Title: Homo sapiens Adenylate cyclase type 4 (ADCY4)

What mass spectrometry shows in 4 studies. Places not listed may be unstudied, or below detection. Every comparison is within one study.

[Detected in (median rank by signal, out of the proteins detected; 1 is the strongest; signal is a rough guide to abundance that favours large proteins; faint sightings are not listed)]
- lymphoma cell lines	#5000 of 9100 (1 study)

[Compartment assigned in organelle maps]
- nucleus (UniProt gives cell membrane and cytoplasm)	NCI-H1975 cells

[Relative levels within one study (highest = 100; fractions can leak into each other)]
- SH-4 cells 100, SK-MEL-1 cells 85, A375 cells 77, G-361 cells 72, down to RPMI-7951 cells 43

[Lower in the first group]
- temozolomide for 6 days vs untreated, in human U251 glioblastoma cells under continuous temozolomide treatment: 4.2x (n=5)